timm44, Mitochondrial import inner membrane translocase subunit TIM44, Danio rerio [A0A2R8PVL6]

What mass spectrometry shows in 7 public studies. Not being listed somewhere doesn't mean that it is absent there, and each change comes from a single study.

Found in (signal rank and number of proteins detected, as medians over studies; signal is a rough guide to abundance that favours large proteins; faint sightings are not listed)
- larval trunk  #800 of 5700 (1 study)
- PAC2 cells  #1700 of 6400 (1 study)
- liver  #1800 of 5200 (1 study)
- sperm  #1800 of 4700 (1 study)
- larva  #2100 of 6000 (1 study)
- endothelial cells  #1300 of 2000 (1 study)
- eye  #1700 of 2700 (1 study)